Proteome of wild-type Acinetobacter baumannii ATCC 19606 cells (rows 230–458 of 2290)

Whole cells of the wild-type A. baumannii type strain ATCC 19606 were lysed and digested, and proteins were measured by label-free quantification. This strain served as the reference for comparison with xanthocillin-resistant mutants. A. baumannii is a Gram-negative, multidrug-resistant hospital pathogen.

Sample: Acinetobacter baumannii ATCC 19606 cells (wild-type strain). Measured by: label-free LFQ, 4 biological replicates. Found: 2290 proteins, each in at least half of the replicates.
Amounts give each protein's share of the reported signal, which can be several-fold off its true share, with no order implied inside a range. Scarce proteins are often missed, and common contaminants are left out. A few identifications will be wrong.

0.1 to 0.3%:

| gene name | accession | name |
| --- | --- | --- |
| astB | D0CCU7 | N-succinylarginine dihydrolase |
| clpV | D0C8N4 | Type VI secretion ATPase, ClpV1 family |
| csuC | D0C5T2 | Protein CsuC |
| dapA | D0CFC3 | 4-hydroxy-tetrahydrodipicolinate synthase |
| ddc | D0CBX1 | Diaminobutyrate decarboxylase |
| ddl | D0CFK7 | D-alanine--D-alanine ligase |
| HMPREF0010_00007 | D0C5H7 | DUF4468 domain-containing protein |
| HMPREF0010_00354 | D0C6H4 | Outer membrane protein |
| HMPREF0010_00992 | D0C8B2 | Catalase |
| HMPREF0010_01151 | D0C8S1 | Putative hydro-lyase HMPREF0010_01151 |
| HMPREF0010_01234 | D0C9C1 | Methionine synthase, vitamin-B12 independent |
| HMPREF0010_01735 | D0CAF5 | Peptidase, S41 family |
| HMPREF0010_02252 | D0CBX2 | Putative aldehyde dehydrogenase DhaS |
| HMPREF0010_02441 | D0CCG1 | Amino_oxidase domain-containing protein |
| HMPREF0010_03351 | D0CF21 | Thiol:disulfide interchange protein |
| hutH | D0CFE1 | Histidine ammonia-lyase |
| lon | D0C910 | Endopeptidase La |
| metG | D0C9G8 | Methionine--tRNA ligase |
| pepN | D0C668 | Membrane alanyl aminopeptidase |
| proA | D0CAF9 | Gamma-glutamyl phosphate reductase |
| proS | D0CDH4 | Proline--tRNA ligase |
| prpC | D0CET3 | Citrate synthase |
| ptk | D0CEW0 | Tyrosine-protein kinase Ptk |
| purD | D0C5X4 | Phosphoribosylamine--glycine ligase |
| pyrG | D0C6Q3 | CTP synthase |
| rho | D0CA68 | Transcription termination factor Rho |
| serS | D0CDR0 | Serine--tRNA ligase |
| surA | D0C7T2 | Chaperone SurA |

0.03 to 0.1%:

| symbol | accession | protein |
| --- | --- | --- |
| acpP | D0C9K8 | Acyl carrier protein |
| acrA | D0CDQ2 | Acriflavine resistance protein A |
| acsA | D0CF59 | Acetyl-coenzyme A synthetase |
| aldH | D0C6W3 | NADP-dependent fatty aldehyde dehydrogenase |
| argB | D0C9R9 | Acetylglutamate kinase |
| argD | D0C6L2 | Acetylornithine aminotransferase |
| argH | D0CB39 | Argininosuccinate lyase |
| argJ | D0C9A2 | Arginine biosynthesis bifunctional protein ArgJ |
| aroA | D0C5M5 | 3-phosphoshikimate 1-carboxyvinyltransferase |
| aspA | D0C7C1 | Aspartate ammonia-lyase |
| bioB | D0C7X1 | Biotin synthase |
| bpeB | D0CDQ1 | Efflux pump membrane transporter |
| carA | D0CBB8 | Carbamoyl-phosphate synthase small chain |
| cgtA | D0CBS5 | GTPase Obg |
| clpA | D0C6P2 | ATP-dependent Clp protease ATP-binding subunit ClpA |
| clpX | D0CAH0 | ATP-dependent Clp protease ATP-binding subunit ClpX |
| cydA | D0C6M4 | Cytochrome D ubiquinol oxidase, subunit I |
| cyoA | D0C5Z5 | Ubiquinol oxidase subunit 2 |
| cysK | D0CBA7 | Cysteine synthase |
| cysN | D0C8Y0 | Sulfate adenylyltransferase subunit 1 |
| cysS | D0CFM4 | Cysteine--tRNA ligase |
| dapB | D0CFA0 | 4-hydroxy-tetrahydrodipicolinate reductase |
| dksA | D0CB49 | RNA polymerase-binding transcription factor DksA |
| dnaJ | D0CF98 | Chaperone protein DnaJ |
| dnaN | D0CG08 | Beta sliding clamp |
| drgA | D0CBF6 | Protein DrgA |
| eda | D0CAG3 | KHG/KDPG aldolase |
| edd | D0CAG4 | Phosphogluconate dehydratase |
| era | D0CBQ4 | GTPase Era |
| fahA | D0CFD2 | Fumarylacetoacetase |
| fbp | D0CBL0 | Fructose-1,6-bisphosphatase class 1 |
| fur | D0C9S6 | Ferric uptake regulation protein |
| galE | D0CEU2 | UDP-glucose 4-epimerase |
| galU | D0CEU5 | UTP--glucose-1-phosphate uridylyltransferase |
| gatA | D0CDK6 | Glutamyl-tRNA(Gln) amidotransferase subunit A |
| gatB | D0CDK5 | Aspartyl/glutamyl-tRNA(Asn/Gln) amidotransferase subunit B |
| gdhB | D0C6J4 | Quinoprotein glucose dehydrogenase B |
| glmM | D0CF47 | Phosphoglucosamine mutase |
| glmU | D0CFE9 | Bifunctional protein GlmU |
| glnS | D0C654 | Glutamine--tRNA ligase |
| gltA | D0CCP2 | Glutamate synthase |
| gltI | D0C807 | Glutamate-aspartate periplasmic-binding protein |
| gltX | D0CCM2 | Glutamate--tRNA ligase |
| gpmI | D0CB65 | 2,3-bisphosphoglycerate-independent phosphoglycerate mutase |
| greA | D0CBB6 | Transcription elongation factor GreA |
| grpE | D0CFX8 | Protein GrpE |
| grxD | D0C6L1 | Monothiol glutaredoxin, Grx4 family |
| gyrA | D0CBH9 | DNA gyrase subunit A |
| hemL | D0CBV9 | Glutamate-1-semialdehyde 2,1-aminomutase |
| hisA | D0CCJ6 | 1-(5-phosphoribosyl)-5-[(5-phosphoribosylamino)methylideneamino] imidazole-4-carboxamide isomerase |
| hisS | D0CAE6 | Histidine--tRNA ligase |
| HMPREF0010_00034 | D0C5K4 | Peptidase, U32 family |
| HMPREF0010_00037 | D0C5K7 | Ferredoxin--NADP(+) reductase |
| HMPREF0010_00153 | D0C5X3 | Lipoprotein |
| HMPREF0010_00188 | D0C608 | DJ-1/PfpI family protein |
| HMPREF0010_00288 | D0C6A8 | Oxidoreductase, short chain dehydrogenase/reductase family protein |
| HMPREF0010_00358 | D0C6H8 | TolA_bind_tri domain-containing protein |
| HMPREF0010_00393 | D0C6L3 | CBS domain protein |
| HMPREF0010_00410 | D0C6N0 | Peptidase M16 inactive domain protein |
| HMPREF0010_00452 | D0C6S2 | DUF6438 domain-containing protein |
| HMPREF0010_00594 | D0C764 | Efflux pump membrane transporter |
| HMPREF0010_00636 | D0C7A6 | 3-hydroxybutyrate dehydrogenase |
| HMPREF0010_00644 | D0C7B4 | 3-oxoacid CoA-transferase, A subunit |
| HMPREF0010_00714 | D0C7I4 | Phospho-2-dehydro-3-deoxyheptonate aldolase |
| HMPREF0010_00727 | D0C7J7 | TonB-dependent siderophore receptor |
| HMPREF0010_00742 | D0C7L2 | Peptidylprolyl isomerase |
| HMPREF0010_00754 | D0C7M4 | Histidine triad domain protein |
| HMPREF0010_00823 | D0C7U3 | Uncharacterized protein |
| HMPREF0010_00837 | D0C7V7 | YceI-like domain protein |
| HMPREF0010_00881 | D0C801 | Probable transcriptional regulatory protein HMPREF0010_00881 |
| HMPREF0010_01008 | D0C8C8 | Carboxyl transferase domain protein |
| HMPREF0010_01079 | D0C8J9 | Putative enoyl-CoA hydratase PaaB |
| HMPREF0010_01099 | D0C8L9 | Hemolysin |
| HMPREF0010_01123 | D0C8P3 | Type VI secretion system effector, Hcp1 family |
| HMPREF0010_01125 | D0C8P5 | Type VI secretion protein, VC_A0107 family |
| HMPREF0010_01126 | D0C8P6 | Uncharacterized protein |
| HMPREF0010_01233 | D0C9C0 | DUF1852 domain-containing protein |
| HMPREF0010_01246 | D0C9D3 | Ribonucleoside-diphosphate reductase subunit beta |
| HMPREF0010_01251 | D0C9D8 | Uncharacterized protein |
| HMPREF0010_01282 | D0C9G9 | Uncharacterized protein |
| HMPREF0010_01358 | D0C9P5 | Uncharacterized protein |
| HMPREF0010_01528 | D0C8X0 | LysR substrate binding domain protein |
| HMPREF0010_01544 | D0C8Y6 | Putative isocitrate lyase |
| HMPREF0010_01545 | D0C8Y7 | Uncharacterized protein |
| HMPREF0010_01569 | D0C911 | ATP-dependent protease La (LON) domain protein |
| HMPREF0010_01740 | D0CAG0 | Aldehyde dehydrogenase (NAD) family protein |
| HMPREF0010_01884 | D0CAV4 | Uncharacterized protein |
| HMPREF0010_01957 | D0CB27 | FHA domain protein |
| HMPREF0010_01961 | D0CB31 | H-NS histone family protein |
| HMPREF0010_02007 | D0CB77 | Nitrogen regulatory protein P-II |
| HMPREF0010_02162 | D0CBN2 | Uncharacterized protein |
| HMPREF0010_02254 | D0CBX4 | Putative alpha-keto-acid decarboxylase |
| HMPREF0010_02272 | D0CBZ2 | Peptidase, M23 family |
| HMPREF0010_02333 | D0CC53 | Secretory lipase |
| HMPREF0010_02365 | D0CC85 | Uncharacterized protein |
| HMPREF0010_02428 | D0CCE8 | AAA_15 domain-containing protein |
| HMPREF0010_02596 | D0CCW6 | Uncharacterized protein |
| HMPREF0010_02601 | D0CCX1 | Inositol-1-monophosphatase |
| HMPREF0010_02606 | D0CCX6 | MlaD domain-containing protein |
| HMPREF0010_02610 | D0CCY0 | Cytokinin riboside 5-monophosphate phosphoribohydrolase |
| HMPREF0010_02692 | D0CD62 | TIGR01244 family protein |
| HMPREF0010_02697 | D0CD67 | UPF0234 protein HMPREF0010_02697 |
| HMPREF0010_02698 | D0CD68 | Rhodanese domain-containing protein |
| HMPREF0010_02747 | D0CDB7 | TonB-dependent receptor |
| HMPREF0010_02762 | D0CDD2 | Uncharacterized protein |
| HMPREF0010_02776 | D0CDE6 | Nitrite/sulfite reductase ferredoxin domain protein |
| HMPREF0010_02780 | D0CDF0 | Acetyl-CoA C-acetyltransferase |
| HMPREF0010_02821 | D0CDJ1 | YcxB family protein |
| HMPREF0010_02860 | D0CDN0 | SPFH/Band 7/PHB domain protein |
| HMPREF0010_02896 | D0CDR6 | Alcohol dehydrogenase, iron-dependent |
| HMPREF0010_02928 | D0CDU8 | Lipoprotein |
| HMPREF0010_02941 | D0CDW1 | Lipoprotein |
| HMPREF0010_02968 | D0CDY8 | TonB-dependent siderophore receptor |
| HMPREF0010_02999 | D0CE19 | N-6 DNA Methylase |
| HMPREF0010_03008 | D0CE28 | NLPA lipoprotein |
| HMPREF0010_03158 | D0CEH8 | OmpA family protein |
| HMPREF0010_03197 | D0CEL7 | Dyp-type peroxidase family protein |
| HMPREF0010_03281 | D0CEV1 | Glycosyltransferase, group 1 family protein |
| HMPREF0010_03288 | D0CEV8 | Polysaccharide biosynthesis/export protein |
| HMPREF0010_03291 | D0CEW1 | Peptidyl-prolyl cis-trans isomerase |
| HMPREF0010_03315 | D0CEY5 | Fic family protein |
| HMPREF0010_03325 | D0CEZ5 | Low molecular weight phosphotyrosine protein phosphatase |
| HMPREF0010_03354 | D0CF24 | Oxidoreductase, short chain dehydrogenase/reductase family protein |
| HMPREF0010_03405 | D0CFB4 | Carboxymethylenebutenolidase |
| HMPREF0010_03449 | D0CFF8 | SCP-2 sterol transfer family protein |
| HMPREF0010_03474 | D0CFI3 | Oxidoreductase, short chain dehydrogenase/reductase family protein |
| HMPREF0010_03531 | D0CF65 | Uncharacterized protein |
| HMPREF0010_03547 | D0CF81 | Single-strand binding family protein |
| HMPREF0010_03663 | D0CFY3 | Lytic murein transglycosylase |
| hppD | D0CFC8 | 4-hydroxyphenylpyruvate dioxygenase |
| icmF | D0C8N8 | Type VI secretion protein IcmF |
| ihfA | D0CA70 | Integration host factor subunit alpha |
| ihfB | D0C7Q5 | Integration host factor subunit beta |
| ilvB | D0CAC7 | Acetolactate synthase |
| ilvD | D0CF88 | Dihydroxy-acid dehydratase |
| ilvN | D0CAC6 | Acetolactate synthase, small subunit |
| infC | D0CA82 | Translation initiation factor IF-3 |
| iscS | D0C7L7 | Cysteine desulfurase IscS |
| ispG | D0CAE7 | 4-hydroxy-3-methylbut-2-en-1-yl diphosphate synthase (flavodoxin) |
| iVD | D0C8C7 | Isovaleryl-CoA dehydrogenase, mitochondrial |
| katG | D0CAQ1 | Catalase-peroxidase |
| kdsA | D0C6Q4 | 2-dehydro-3-deoxyphosphooctonate aldolase |
| lepA | D0CBQ0 | Elongation factor 4 |
| lptD | D0C7T1 | LPS-assembly protein LptD |
| manB | D0CEU1 | Phosphomannomutase |
| metK | D0C7W0 | S-adenosylmethionine synthase |
| minE | D0C9R0 | Cell division topological specificity factor |
| mqo | D0C9Z6 | Probable malate:quinone oxidoreductase |
| mro | D0CA36 | Aldose 1-epimerase |
| mscL | D0CDF9 | Large-conductance mechanosensitive channel |
| msrA | D0CAK3 | Peptide methionine sulfoxide reductase MsrA |
| murA | D0C975 | UDP-N-acetylglucosamine 1-carboxyvinyltransferase |
| nadE | D0C9P0 | Glutamine-dependent NAD(+) synthetase |
| nuoB | D0C9E1 | NADH-quinone oxidoreductase subunit B |
| nusG | D0CB22 | Transcription termination/antitermination protein NusG |
| ompR | D0CCK5 | Transcriptional regulatory protein OmpR |
| paaK | D0C8K1 | Phenylacetate-CoA oxygenase/reductase, PaaK subunit |
| pcaF | D0C8J7 | Beta-ketoadipyl CoA thiolase |
| pepA | D0CB68 | Probable cytosol aminopeptidase |
| pheS | D0CA72 | Phenylalanine--tRNA ligase alpha subunit |
| piuA | D0CAH3 | Probable TonB-dependent siderophore receptor PiuA |
| plsB | D0CCY6 | Glycerol-3-phosphate acyltransferase |
| polA | D0CA61 | DNA polymerase I |
| prlC | D0CD33 | Oligopeptidase A |
| prs | D0C9L8 | Ribose-phosphate pyrophosphokinase |
| pta | D0CAG6 | Phosphate acetyltransferase |
| purF | D0C5P7 | Amidophosphoribosyltransferase |
| purM | D0CBK1 | Phosphoribosylformylglycinamidine cyclo-ligase |
| pyrE | D0CFK1 | Orotate phosphoribosyltransferase |
| pyrH | D0C6G7 | Uridylate kinase |
| queC | D0CBN3 | 7-cyano-7-deazaguanine synthase |
| rapA | D0CBW2 | RNA polymerase-associated protein RapA |
| recA | D0C6I0 | Protein RecA |
| ribB | D0CFF4 | 3,4-dihydroxy-2-butanone 4-phosphate synthase |
| rne | D0CAR1 | Ribonuclease E |
| rplP | D0CD04 | 50S ribosomal protein L16 |
| rplU | D0CDQ6 | 50S ribosomal protein L21 |
| rpmA | D0CDQ7 | 50S ribosomal protein L27 |
| rpmG | D0CAL1 | 50S ribosomal protein L33 |
| rpsQ | D0CD06 | 30S ribosomal protein S17 |
| rpsS | D0CD01 | 30S ribosomal protein S19 |
| rpsU | D0C5Q3 | 30S ribosomal protein S21 |
| secA | D0CDD1 | Protein translocase subunit SecA |
| secD | D0CD78 | Protein translocase subunit SecD |
| serC | D0CBI9 | Phosphoserine aminotransferase |
| slyD | D0CBU0 | Peptidyl-prolyl cis-trans isomerase |
| sodC | D0CCT4 | Superoxide dismutase |
| sthA | D0CC69 | Soluble pyridine nucleotide transhydrogenase |
| tal | D0C6A4 | Transaldolase |
| tolB | D0CBL3 | Tol-Pal system protein TolB |
| topA | D0CAM0 | DNA topoisomerase 1 |
| trpA | D0CDC4 | Tryptophan synthase alpha chain |
| trpB | D0CDB9 | Tryptophan synthase beta chain |
| trpS | D0CDT7 | Tryptophan--tRNA ligase |
| ubiE | D0CAV7 | Ubiquinone/menaquinone biosynthesis C-methyltransferase UbiE |
| upp | D0C9F3 | Uracil phosphoribosyltransferase |
| xpt | D0CD44 | Xanthine phosphoribosyltransferase |
| ybeZ | D0CD49 | PhoH-like protein |
| ychF | D0C816 | Ribosome-binding ATPase YchF |
| yfgL | D0CAE4 | Outer membrane protein assembly factor BamB |
| yidC | D0CG03 | Membrane protein insertase YidC |